## PPP4R3A, Protein phosphatase 4 regulatory subunit 3A in Bos taurus

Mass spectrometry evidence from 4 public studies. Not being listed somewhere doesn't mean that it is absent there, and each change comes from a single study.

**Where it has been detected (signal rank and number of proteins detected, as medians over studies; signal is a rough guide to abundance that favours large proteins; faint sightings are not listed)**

* submandibular gland — no. 1600 of 3100 (1 study)
* MDBK cells (Bos taurus with Caprine alphaherpesvirus 1) — no. 2100 of 3100 (1 study)
* MDBK cells — no. 2100 of 3100 (1 study)
* myoblasts — no. 2800 of 4800 (1 study)
* kidney — no. 3400 of 5200 (1 study)